## Caenorhabditis elegans tin-13, Mitochondrial import inner membrane translocase subunit tim-13 [O45319]

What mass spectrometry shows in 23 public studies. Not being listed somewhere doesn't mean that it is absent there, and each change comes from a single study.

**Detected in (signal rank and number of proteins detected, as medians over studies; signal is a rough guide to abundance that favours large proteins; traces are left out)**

- whole body | no. 840 of 4900 (6 studies, 330 to 1800)
- whole animal | no. 720 of 3300 (2 studies, 700 to 740)
- whole organism | no. 800 of 3800 (5 studies, 320 to 1500)
- adult worm | no. 580 of 2100 (1 study)
- gonad | no. 720 of 2500 (1 study)
- larva | no. 940 of 3300 (1 study)
- intestine | no. 830 of 2100 (1 study)
- young adult | no. 1400 of 4900 (3 studies, 390 to 2200)
- dauer larva | no. 1100 of 3100 (1 study)
- embryo | no. 1200 of 1900 (1 study)
- L4 larva | no. 2200 of 3800 (2 studies, 730 to 3700)

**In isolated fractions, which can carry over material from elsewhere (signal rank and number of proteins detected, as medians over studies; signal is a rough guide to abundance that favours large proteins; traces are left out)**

- whole animal, polysomes | no. 650 of 2900 (1 study)

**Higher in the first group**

- mobility class C vs mobility class A [single whole aged Caenorhabditis elegans worms]: 1.6-fold (n=10)
- mobility class C vs mobility class B [single whole aged Caenorhabditis elegans worms]: 1.8-fold (n=10)
- day 5 vs day 1 of adulthood, wild type [whole adult C. elegans worms]: 2-fold (n=4)